== col5a2a, Collagen, type V, alpha 2a precursor, Danio rerio [A0A8M1NTE7] ==

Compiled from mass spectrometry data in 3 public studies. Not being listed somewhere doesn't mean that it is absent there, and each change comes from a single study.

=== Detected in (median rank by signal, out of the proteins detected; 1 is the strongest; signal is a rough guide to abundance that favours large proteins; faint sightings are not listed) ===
embryo; no. 2000 of 7700 (1 study)
larva; no. 2900 of 6000 (1 study)

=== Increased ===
zebrafish PAC2 embryonic cell line cultured cells | day 14 (stationary phase) vs day 8 (exponential phase) | 4x (n=4)
zebrafish PAC2 embryonic cell line cultured cells | day 28 (late stationary phase) vs day 4 (early exponential phase) | 7.6x (n=3)
zebrafish PAC2 embryonic cell line cultured cells | day 18 (early stationary phase) vs day 7 (mid-exponential phase) | 4.2x (n=3)